**Bos taurus CTPS1, CTP synthase**

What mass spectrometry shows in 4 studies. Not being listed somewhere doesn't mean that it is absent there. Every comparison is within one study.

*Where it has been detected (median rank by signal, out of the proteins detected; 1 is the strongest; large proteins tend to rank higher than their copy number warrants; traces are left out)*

- MDBK cells (Bos taurus with Caprine alphaherpesvirus 1) [#580 of 3100 (1 study)]
- MDBK cells [#580 of 3100 (1 study)]
- granulosa cells [#1300 of 4100 (1 study)]
- blastocyst [#1100 of 2300 (1 study)]
- myoblasts [#2500 of 4800 (1 study)]